Effect of added nitrate on Veillonella parvula cell metabolites during growth on lactate

Veillonella parvula strain SKV38, carrying an insertion in the xdh (xanthine dehydrogenase) gene, was grown anaerobically in yeast extract and casein digest broth with lactate, with or without 40 mM nitrate. Nitrate can act as an electron acceptor for anaerobic respiration in this bacterium. Cells were collected in mid-exponential phase and profiled by hydrophilic-interaction LC-MS.

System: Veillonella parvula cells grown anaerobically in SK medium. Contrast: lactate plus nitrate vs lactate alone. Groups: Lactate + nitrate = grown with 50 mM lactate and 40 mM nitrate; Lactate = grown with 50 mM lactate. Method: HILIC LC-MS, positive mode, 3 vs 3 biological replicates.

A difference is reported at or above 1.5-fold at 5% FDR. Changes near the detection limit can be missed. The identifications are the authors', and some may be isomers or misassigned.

Of 146 compounds compared, 4 were higher and 4 lower in “Lactate + nitrate” than in “Lactate”.

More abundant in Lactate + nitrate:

| name | factor | replicates agreeing |
| --- | --- | --- |
| CAR 18:0 | 12x | 3/3 |
| Hemin | 6.2x | 3/3 |
| Deoxycytidine | 4.8x | 3/3 |
| Hypoxanthine | 2.5x | 3/3 |

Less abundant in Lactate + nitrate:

| metabolite | factor | replicates agreeing |
| --- | --- | --- |
| N6-Acetyllysine | 3.4x | 3/3 |
| Hydroxyproline | 3.3x | 3/3 |
| Guanosine | 3x | 3/3 |
| Alanyl-Glutamic acid | 2.8x | 3/3 |

With nitrate, hemin and the purine base hypoxanthine rise, while guanosine falls. Hypoxanthine is normally oxidized further by xanthine dehydrogenase, whose gene is disrupted in this strain.